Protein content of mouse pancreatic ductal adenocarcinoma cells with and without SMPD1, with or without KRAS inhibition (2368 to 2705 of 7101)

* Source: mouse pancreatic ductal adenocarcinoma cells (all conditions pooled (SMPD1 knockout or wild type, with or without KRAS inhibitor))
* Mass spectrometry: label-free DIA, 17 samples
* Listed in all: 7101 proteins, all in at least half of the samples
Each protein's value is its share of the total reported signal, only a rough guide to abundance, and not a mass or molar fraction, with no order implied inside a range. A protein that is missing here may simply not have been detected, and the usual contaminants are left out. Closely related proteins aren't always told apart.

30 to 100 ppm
symbol,protein id,description
Aarsd1,Q3THG9,Alanyl-tRNA editing protein Aarsd1
Abcc4,E9Q236,ATP-binding cassette sub-family C member 4
Abcc5,Q9R1X5,ATP-binding cassette sub-family C member 5
Abcf3,Q8K268,ATP-binding cassette sub-family F member 3
Acbd3,Q8BMP6,Golgi resident protein GCP60
Acsf2,Q8VCW8,"Medium-chain acyl-CoA ligase ACSF2, mitochondrial"
Acsl3,Q9CZW4,Fatty acid CoA ligase Acsl3
Acss2,Q9QXG4,"Acetyl-coenzyme A synthetase, cytoplasmic"
Acyp1,P56376,Acylphosphatase-1
Adam9,Q61072,Disintegrin and metalloproteinase domain-containing protein 9
Ado,Q6PDY2,2-aminoethanethiol dioxygenase
Ahcyl2,F8WGT1,"Isoform of Q68FL4, S-adenosylhomocysteine hydrolase-like 2"
Aldh3b1,Q80VQ0,Aldehyde dehydrogenase family 3 member B1
Alg2,Q9DBE8,"Alpha-1,3/1,6-mannosyltransferase ALG2"
Alg8,Q6P8H8,"Dolichyl pyrophosphate Glc1Man9GlcNAc2 alpha-1,3-glucosyltransferase"
Ankrd17,Q99NH0,Ankyrin repeat domain-containing protein 17
Ano10,Q8BH79,Anoctamin-10
Anxa10,Q9QZ10,Annexin A10
Ap1s1,P61967,AP-1 complex subunit sigma-1A
Apmap,Q9D7N9,Adipocyte plasma membrane-associated protein
Apobr,Q8VBT6,Apolipoprotein B receptor
Arfgef1,G3X9K3,Brefeldin A-inhibited guanine nucleotide-exchange protein 1
Arfgef2,A2A5R2,Brefeldin A-inhibited guanine nucleotide-exchange protein 2
Arhgap17,Q3UIA2,Rho GTPase-activating protein 17
Asf1a,Q9CQE6,Histone chaperone ASF1A
Atp2b2,Q9R0K7,Plasma membrane calcium-transporting ATPase 2
Atp6v0a1,Q9Z1G4,V-type proton ATPase 116 kDa subunit a 1
Atraid,Q6PGD0,All-trans retinoic acid-induced differentiation factor
Atrx,Q61687,Transcriptional regulator ATRX
Baiap2,B1AZ46,"Isoform of Q8BKX1, Brain-specific angiogenesis inhibitor 1-associated protein 2"
Bak1,O08734,Bcl-2 homologous antagonist/killer
Bcl7b,Q921K9,B-cell CLL/lymphoma 7 protein family member B
Bet1,O35623,BET1 homolog
Bles03,Q8VD62,UPF0696 protein C11orf68 homolog
Bms1,Q6PGF5,"BMS1 homolog, ribosome assembly protein (Yeast)"
Bpgm,P15327,Bisphosphoglycerate mutase
Bpnt2,Q80V26,"Golgi-resident adenosine 3',5'-bisphosphate 3'-phosphatase"
Brix1,Q9DCA5,Ribosome biogenesis protein BRX1 homolog
Bysl,O54825,Bystin
Carm1,Q9WVG6,Histone-arginine methyltransferase CARM1
Ccdc6,D3YZP9,Coiled-coil domain-containing protein 6
Cd276,Q8VE98,CD276 antigen
Cd99,Q8VCN6,CD99 antigen
Cdh6,P97326,Cadherin-6
Cdkn2aipnl,Q9D211,CDKN2AIP N-terminal-like protein
Cep170b,Q80U49,Centrosomal protein of 170 kDa protein B
Cept1,Q8BGS7,Choline/ethanolaminephosphotransferase 1
Cetn2,Q9R1K9,Centrin-2
Chchd7,Q8K2Q5,Coiled-coil-helix-coiled-coil-helix domain-containing protein 7
Chlsn,Q9CXL3,Cholesin
Chrac1,Q9JKP8,Chromatin accessibility complex protein 1
Ciao2b,Q9D187,Cytosolic iron-sulfur assembly component 2B
Clcn7,O70496,H(+)/Cl(-) exchange transporter 7
Clns1a,Q923F1,"Isoform of Q61189, Methylosome subunit pICln"
Clptm1,Q8VBZ3,Putative lipid scramblase CLPTM1
Cmtm4,Q8CJ61,CKLF-like MARVEL transmembrane domain-containing protein 4
Cmtm7,Q9ESD6,CKLF-like MARVEL transmembrane domain-containing protein 7
Cnot7,Q60809,CCR4-NOT transcription complex subunit 7
Col4a2,P08122,Collagen alpha-2(IV) chain
Cotl1,Q9CQI6,Coactosin-like protein
Cpe,Q00493,Carboxypeptidase E
Cpne8,Q9DC53,Copine-8
Cpsf1,Q9EPU4,Cleavage and polyadenylation specificity factor subunit 1
Cript,O70333,Cysteine-rich PDZ-binding protein
Cryzl1,Q921W4,Quinone oxidoreductase-like protein 1
Csnk1g1,Q8BTH8,Casein kinase I isoform gamma-1
Ctdsp1,P58466,Carboxy-terminal domain RNA polymerase II polypeptide A small phosphatase 1
Ctsh,P49935,Pro-cathepsin H
Cul2,Q9D4H8,Cullin-2
Custos,Q3UY34,Protein CUSTOS
Cybc1,Q3TYS2,Cytochrome b-245 chaperone 1
Cyp20a1,Q8BKE6,Cytochrome P450 20A1
Dap3,Q9ER88,Small ribosomal subunit protein mS29
Dcaf7,P61963,DDB1- and CUL4-associated factor 7
Dcun1d1,Q9QZ73,DCN1-like protein 1
Dcun1d5,Q9CXV9,DCN1-like protein 5
Ddx50,Q99MJ9,ATP-dependent RNA helicase DDX50
Derpc,P0CG14,Decreased expression in renal and prostate cancer protein
Dgat1,Q9Z2A7,Diacylglycerol O-acyltransferase 1
Dhcr7,O88455,7-dehydrocholesterol reductase
Dhrs7,Q9CXR1,Dehydrogenase/reductase SDR family member 7
Dhx30,Q99PU8,ATP-dependent RNA helicase DHX30
Diaph1,O08808,Protein diaphanous homolog 1
Dlgap4,B1AZP2,Disks large-associated protein 4
Dnajc24,Q91ZF0,DnaJ homolog subfamily C member 24
Dohh,Q99LN9,Deoxyhypusine hydroxylase
Dpm3,Q9D1Q4,Dolichol-phosphate mannosyltransferase subunit 3
Dst,S4R1P5,"Isoform of Q91ZU6, Dystonin"
Eci2,Q9WUR2,Enoyl-CoA delta isomerase 2
Edc4,Q3UJB9,Enhancer of mRNA-decapping protein 4
Eif2b2,Q99LD9,Translation initiation factor eIF2B subunit beta
Eif2b3,B1AUN2,"Eukaryotic translation initiation factor 2B, subunit 3"
Eif4ebp2,P70445,Eukaryotic translation initiation factor 4E-binding protein 2
Emc1,Q8C7X2,ER membrane protein complex subunit 1
Emc2,Q9CRD2,ER membrane protein complex subunit 2
Epn3,Q91W69,Epsin-3
Eps8,Q08509,Epidermal growth factor receptor kinase substrate 8
Esf1,Q3V1V3,ESF1 homolog
Exoc1,Q8R3S6,Exocyst complex component 1
Exosc1,Q9DAA6,Exosome complex component CSL4
Exosc3,Q7TQK4,Exosome complex component RRP40
Exosc5,Q9CRA8,Exosome complex component RRP46
Fah,P35505,Fumarylacetoacetase
Farp1,F8VPU2,"FERM, ARHGEF and pleckstrin domain-containing protein 1"
Fbxo6,Q9QZN4,F-box only protein 6
Fosl1,P48755,Fos-related antigen 1
Frk,Q922K9,Tyrosine-protein kinase FRK
Ftsj3,Q9DBE9,pre-rRNA 2'-O-ribose RNA methyltransferase FTSJ3
Gatm,Q9D964,"Glycine amidinotransferase, mitochondrial"
Gbf1,Q6DFZ1,Golgi-specific brefeldin A-resistance guanine nucleotide exchange factor 1
Gdpd1,Q9CRY7,Lysophospholipase D GDPD1
Get4,Q9D1H7,Golgi to ER traffic protein 4 homolog
Gfer,P56213,FAD-linked sulfhydryl oxidase ALR
Gga1,Q8R0H9,ADP-ribosylation factor-binding protein GGA1
Glg1,Q61543,Golgi apparatus protein 1
Glyr1,D3YYT1,"Isoform of Q922P9, Cytokine-like nuclear factor N-PAC"
Golga2,Q921M4,Golgin subfamily A member 2
Golgb1,E9PVZ8,"Golgi autoantigen, golgin subfamily b, macrogolgin 1"
Grcc10,O35127,Protein C10
Gtf2f1,Q3THK3,General transcription factor IIF subunit 1
Gtf2f2,Q8R0A0,General transcription factor IIF subunit 2
Hax1,O35387,HCLS1-associated protein X-1
Hectd1,F8WIE5,"Isoform of Q69ZR2, E3 ubiquitin-protein ligase"
Hmbs,P22907,Porphobilinogen deaminase
Hmox1,P14901,Heme oxygenase 1
Hspbp1,Q99P31,Hsp70-binding protein 1
Iars2,Q8BIJ6,"Isoleucine--tRNA ligase, mitochondrial"
Igf1r,Q60751,Insulin-like growth factor 1 receptor
Ipo4,Q8VI75,Importin-4
Isca2,Q9DCB8,"Iron-sulfur cluster assembly 2 homolog, mitochondrial"
Itgb3,O54890,Integrin beta-3
Itpr3,P70227,"Inositol 1,4,5-trisphosphate-gated calcium channel ITPR3"
Iws1,Q8C1D8,Protein IWS1 homolog
Klf3,Q60980,Krueppel-like factor 3
Las1l,A2BE28,Ribosomal biogenesis protein LAS1L
Lcmt1,A0A0U1RNF2,"Isoform of A2RTH5, Leucine carboxyl methyltransferase 1"
Lemd2,Q6DVA0,LEM domain-containing protein 2
Lgals9,O08573,Galectin-9
Lmf2,Q8C3X8,Lipase maturation factor 2
Lrch4,Q921G6,Leucine-rich repeat and calponin homology domain-containing protein 4
Lrrc1,Q80VQ1,Leucine-rich repeat-containing protein 1
Lsm14b,Q8CGC4,Protein LSM14 homolog B
Luzp1,Q8R4U7,Leucine zipper protein 1
Lxn,P70202,Latexin
Ly75,Q60767,Lymphocyte antigen 75
Mafg,O54790,Transcription factor MafG
Magi3,Q9EQJ9,"Membrane-associated guanylate kinase, WW and PDZ domain-containing protein 3"
Maip1,Q8BHE8,"m-AAA protease-interacting protein 1, mitochondrial"
Man2b2,O54782,Epididymis-specific alpha-mannosidase
Map1s,Q8C052,Microtubule-associated protein 1S
Mavs,Q8VCF0,Mitochondrial antiviral-signaling protein
Mcl1,P97287,Induced myeloid leukemia cell differentiation protein Mcl-1 homolog
Me2,Q99KE1,"NAD-dependent malic enzyme, mitochondrial"
Med1,Q925J9,Mediator of RNA polymerase II transcription subunit 1
Mff,Q6PCP5,Mitochondrial fission factor
Mia3,A0A0R4J2D3,"Isoform of Q8BI84, MIA SH3 domain ER export factor 3"
Misp3,A0A087WQ89,MISP family member 3
Mmtag2,Q99LX5,Multiple myeloma tumor-associated protein 2 homolog
Mrpl13,Q9D1P0,Large ribosomal subunit protein uL13m
Mrpl19,Q9D338,Large ribosomal subunit protein bL19m
Mrpl24,Q9CQ06,Large ribosomal subunit protein uL24m
Mrpl39,Q9JKF7,Large ribosomal subunit protein mL39
Mrpl45,Q9D0Q7,Large ribosomal subunit protein mL45
Mrps18c,Q8R2L5,Small ribosomal subunit protein bS18m
Mrto4,Q9D0I8,mRNA turnover protein 4 homolog
Msto1,Q2YDW2,Protein misato homolog 1
Myo5b,P21271,Unconventional myosin-Vb
Myo7a,P97479,Unconventional myosin-VIIa
Nadk2,Q8C5H8,"NAD kinase 2, mitochondrial"
Nae1,Q8VBW6,NEDD8-activating enzyme E1 regulatory subunit
Naga,Q9QWR8,Alpha-N-acetylgalactosaminidase
Naglu,O88325,Alpha-N-acetylglucosaminidase
Ncbp1,Q3UYV9,Nuclear cap-binding protein subunit 1
Nceh1,Q8BLF1,Neutral cholesterol ester hydrolase 1
Ncor1,Q5RIM6,"Isoform of Q60974, Nuclear receptor co-repressor 1"
Ndrg3,Q9QYF9,Protein NDRG3
Ndufb6,Q3UIU2,NADH dehydrogenase [ubiquinone] 1 beta subcomplex subunit 6
Ndufb7,Q9CR61,NADH dehydrogenase [ubiquinone] 1 beta subcomplex subunit 7
Ndufs7,Q9DC70,"NADH dehydrogenase [ubiquinone] iron-sulfur protein 7, mitochondrial"
Necap2,Q9D1J1,Adaptin ear-binding coat-associated protein 2
Neo1,P97798,Neogenin
Nfib,P97863,Nuclear factor 1 B-type
Nfic,P70255,Nuclear factor 1 C-type
Ngrn,Q99KS2,Neugrin
Nid1,P10493,Nidogen-1
Nln,Q91YP2,"Neurolysin, mitochondrial"
Nmd3,Q99L48,60S ribosomal export protein NMD3
Nosip,Q9D6T0,Nitric oxide synthase-interacting protein
Nsmce1,Q9D720,Non-structural maintenance of chromosomes element 1 homolog
Nsun5,Q8K4F6,28S rRNA (cytosine-C(5))-methyltransferase
Nt5e,Q61503,5'-nucleotidase
Nudt9,Q8BVU5,"ADP-ribose pyrophosphatase, mitochondrial"
Nup43,P59235,Nucleoporin Nup43
Ociad1,Q9CRD0,OCIA domain-containing protein 1
Os9,Q8K2C7,Protein OS-9
P4ha2,Q60716,Prolyl 4-hydroxylase subunit alpha-2
Papss2,O88428,Bifunctional 3'-phosphoadenosine 5'-phosphosulfate synthase 2
Pcyt2,A2ABY3,"Isoform of Q922E4, ethanolamine-phosphate cytidylyltransferase"
Pdlim7,Q3TJD7,PDZ and LIM domain protein 7
Pex19,Q8VCI5,Peroxisomal biogenesis factor 19
Pgm2,Q7TSV4,Phosphopentomutase
Phip,F8VQ93,"Isoform of Q8VDD9, Pleckstrin homology domain interacting protein"
Pkp4,Q68FH0,Plakophilin-4
Plpp2,Q9DAX2,Phospholipid phosphatase 2
Pml,Q60953,Protein PML
Pnpla6,A0A140LI54,"Isoform of Q3TRM4, Patatin-like phospholipase domain containing 6"
Pnpt1,Q8K1R3,"Polyribonucleotide nucleotidyltransferase 1, mitochondrial"
Pofut1,Q91ZW2,GDP-fucose protein O-fucosyltransferase 1
Pofut2,Q8VHI3,GDP-fucose protein O-fucosyltransferase 2
Poglut2,Q9JHP7,Protein O-glucosyltransferase 2
Polr1c,P52432,DNA-directed RNA polymerases I and III subunit RPAC1
Polr2c,P97760,DNA-directed RNA polymerase II subunit RPB3
Polr2k,Q63871,"DNA-directed RNA polymerases I, II, and III subunit RPABC4"
Polr2l,P62876,"DNA-directed RNA polymerases I, II, and III subunit RPABC5"
Ppie,Q9QZH3,Peptidyl-prolyl cis-trans isomerase E
Ppp4r1,E9PX53,"Isoform of Q8K2V1, Protein phosphatase 4, regulatory subunit 1"
Ppp6c,Q9CQR6,Serine/threonine-protein phosphatase 6 catalytic subunit
Ppt2,O35448,Lysosomal thioesterase PPT2
Praf2,Q9JIG8,PRA1 family protein 2
Prkaa1,Q5EG47,5'-AMP-activated protein kinase catalytic subunit alpha-1
Prkaca,P05132,cAMP-dependent protein kinase catalytic subunit alpha
Prkag1,O54950,5'-AMP-activated protein kinase subunit gamma-1
Prkrip1,Q9CWV6,PRKR-interacting protein 1
Prpf6,Q91YR7,Pre-mRNA-processing factor 6
Psme4,Q5SSW2,Proteasome activator complex subunit 4
Psmg1,Q9JK23,Proteasome assembly chaperone 1
Pspc1,Q8R326,Paraspeckle component 1
Ptpa,P58389,Serine/threonine-protein phosphatase 2A activator
Ptpn23,Q6PB44,Tyrosine-protein phosphatase non-receptor type 23
Q91WE4,Q91WE4,UPF0729 protein C18orf32 homolog
Q9D7E4,Q9D7E4,UPF0449 protein C19orf25 homolog
Rab31,Q921E2,Ras-related protein Rab-31
Rad21,Q61550,Double-strand-break repair protein rad21 homolog
Rap1gds1,E9Q912,Rap1 GTPase-GDP dissociation stimulator 1
Rbm10,Q99KG3,RNA-binding protein 10
Rbm12,Q8R4X3,RNA-binding protein 12
Rbm6,S4R1W5,RNA binding motif protein 6
Rela,Q04207,Transcription factor p65
Rhbdf2,Q80WQ6,Inactive rhomboid protein 2
Rnaseh2c,Q9CQ18,Ribonuclease H2 subunit C
Rnaset2a/Rnaset2b,C0HKG5,Ribonuclease T2-A
Rnf2,Q9CQJ4,E3 ubiquitin-protein ligase RING2
Romo1,P60603,Reactive oxygen species modulator 1
Rpap3,Q9D706,RNA polymerase II-associated protein 3
Rpp25l,Q99JH1,Ribonuclease P protein subunit p25-like protein
Rps19bp1,Q8C6B9,Active regulator of SIRT1
Rps6ka1,P18653,Ribosomal protein S6 kinase alpha-1
Rps6kb1,Q8BSK8,Ribosomal protein S6 kinase beta-1
Rrp9,Q91WM3,U3 small nucleolar RNA-interacting protein 2
RtcA,Q9D7H3,RNA 3'-terminal phosphate cyclase
Samhd1,Q60710,Deoxynucleoside triphosphate triphosphohydrolase SAMHD1
Sash1,P59808,SAM and SH3 domain-containing protein 1
Scfd1,Q8BRF7,Sec1 family domain-containing protein 1
Scyl2,Q8CFE4,SCY1-like protein 2
Sdf2,Q9DCT5,Stromal cell-derived factor 2
Sdf4,Q61112,45 kDa calcium-binding protein
Sec24b,Q80ZX0,"Sec24 related gene family, member B (S. cerevisiae)"
Shroom2,A2ALU4,Protein Shroom2
Slc39a4,Q78IQ7,Zinc transporter ZIP4
Slc44a2,Q8BY89,Choline transporter-like protein 2
Smad4,P97471,Mothers against decapentaplegic homolog 4
Smim15,Q3UTD9,Small integral membrane protein 15
Smyd5,Q3TYX3,Protein-lysine N-trimethyltransferase SMYD5
Sp1,O89090,Transcription factor Sp1
Srp68,Q8BMA6,Signal recognition particle subunit SRP68
Ss18,Q62280,Protein SSXT
Ssu72,Q9CY97,RNA polymerase II subunit A C-terminal domain phosphatase SSU72
Stau1,A2A5S3,"Isoform of Q9Z108, Staufen double-stranded RNA binding protein 1"
Stk24,Q99KH8,Serine/threonine-protein kinase 24
Strn,O55106,Striatin
Strn3,Q9ERG2,Striatin-3
Supt16,G3X956,"Isoform of Q920B9, FACT complex subunit"
Supt5h,O55201,Transcription elongation factor SPT5
Supt6h,Q62383,Transcription elongation factor SPT6
Surf6,P70279,Surfeit locus protein 6
Sytl2,A0A5F8MPH5,"Isoform of Q99N50, Synaptotagmin-like 2"
Taco1,Q8K0Z7,Translational activator of cytochrome c oxidase 1
Tbcc,A0A0R4J0M1,"Isoform of Q8VCN9, Tubulin-specific chaperone C"
Tex10,Q3URQ0,Testis-expressed protein 10
Thoc3,Q8VE80,THO complex subunit 3
Thumpd3,P97770,tRNA (guanine(6)-N(2))-methyltransferase THUMP3
Tjap1,Q9DCD5,Tight junction-associated protein 1
Tmbim4,Q9DA39,Protein lifeguard 4
Tmem11,Q8BK08,"Transmembrane protein 11, mitochondrial"
Tmem14c,Q9CQN6,Transmembrane protein 14C
Tmem165,P52875,Putative divalent cation/proton antiporter TMEM165
Tmem167a,Q9CR64,Protein kish-A
Tmem214,Q8BM55,Transmembrane protein 214
Tmem30a,Q8VEK0,Cell cycle control protein 50A
Tmx2,Q9D710,Thioredoxin-related transmembrane protein 2
Tmx4,Q8C0L0,Thioredoxin-related transmembrane protein 4
Tnpo2,Q99LG2,Transportin-2
Tollip,Q9QZ06,Toll-interacting protein
Tradd,Q3U0V2,Tumor necrosis factor receptor type 1-associated DEATH domain protein
Trim25,Q61510,E3 ubiquitin/ISG15 ligase TRIM25
Trim47,Q8C0E3,E3 ubiquitin-protein ligase TRIM47
Trmt10c,Q3UFY8,tRNA methyltransferase 10 homolog C
Tubg1,P83887,Tubulin gamma-1 chain
Tuft1,O08970,Tuftelin
Uaca,Q8CGB3,Uveal autoantigen with coiled-coil domains and ankyrin repeats
Ube2r2,Q6ZWZ2,Ubiquitin-conjugating enzyme E2 R2
Ugt1a7,Q6ZQM8,UDP-glucuronosyltransferase 1A7
Urod,P70697,Uroporphyrinogen decarboxylase
Usp39,Q3TIX9,Ubiquitin carboxyl-terminal hydrolase 39
Utp14a,Q640M1,U3 small nucleolar RNA-associated protein 14 homolog A
Vrk1,Q80X41,Serine/threonine-protein kinase VRK1
Wapl,Q65Z40,Wings apart-like protein homolog
Washc5,Q8C2E7,WASH complex subunit 5
Wdr77,Q99J09,Methylosome protein WDR77
Wdr82,Q8BFQ4,WD repeat-containing protein 82
Zc3h4,Q6ZPZ3,Zinc finger CCCH domain-containing protein 4
Zcchc8,Q9CYA6,Zinc finger CCHC domain-containing protein 8
Zfyve16,Q80U44,Zinc finger FYVE domain-containing protein 16
Zwint,Q9CQU5,Outer kinetochore KNL1 complex subunit ZWINT

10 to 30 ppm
symbol,accession,name
Akap1,O08715,"A-kinase anchor protein 1, mitochondrial"
Akr7a2,Q8CG76,Aflatoxin B1 aldehyde reductase member 2
Cdc26,Q99JP4,Anaphase-promoting complex subunit CDC26
Copg2,Q9QXK3,Coatomer subunit gamma-2
Cr1l,Q64735,Complement component receptor 1-like protein
Ctnnbl1,Q9CWL8,Beta-catenin-like protein 1
Czib,Q8BHG2,CXXC motif containing zinc binding protein
Dpf2,Q61103,Zinc finger protein ubi-d4
Elp5,Q99L85,Elongator complex protein 5
Fcho2,Q3UQN2,F-BAR domain only protein 2
Gltp,Q9JL62,Glycolipid transfer protein
Ncapg,E9PWG6,"Non-SMC condensin I complex, subunit G"
Necap1,Q9CR95,Adaptin ear-binding coat-associated protein 1
Nhsl3,A2A7S8,NHS-like protein 3
Nploc4,A0A991EQV5,"Isoform of P60670, NPL4 homolog, ubiquitin recognition factor"
Nt5c3a,Q9D020,Cytosolic 5'-nucleotidase 3A
Nup107,Q8BH74,Nuclear pore complex protein Nup107
Paxbp1,P58501,PAX3- and PAX7-binding protein 1
Pdxdc1,Q99K01,Pyridoxal-dependent decarboxylase domain-containing protein 1
Psme3ip1,Q91WE2,PSME3-interacting protein
Rpa1,Q8VEE4,Replication protein A 70 kDa DNA-binding subunit
Txlna,Q6PAM1,Alpha-taxilin
Wwox,Q91WL8,WW domain-containing oxidoreductase
Zc3h11a,Q6NZF1,Zinc finger CCCH domain-containing protein 11A